## rplX (50S ribosomal protein L24), Rhizobium favelukesii

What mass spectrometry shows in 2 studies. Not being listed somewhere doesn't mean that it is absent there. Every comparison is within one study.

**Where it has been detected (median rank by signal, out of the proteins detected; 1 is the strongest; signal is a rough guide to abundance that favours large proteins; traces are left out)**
cultured cells: no. 87 of 3300 (1 study)

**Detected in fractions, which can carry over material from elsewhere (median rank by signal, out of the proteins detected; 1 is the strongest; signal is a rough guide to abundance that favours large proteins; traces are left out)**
cultured cells, cytosol: no. 150 of 1800 (1 study)
cultured cells, membranes: no. 320 of 2800 (1 study)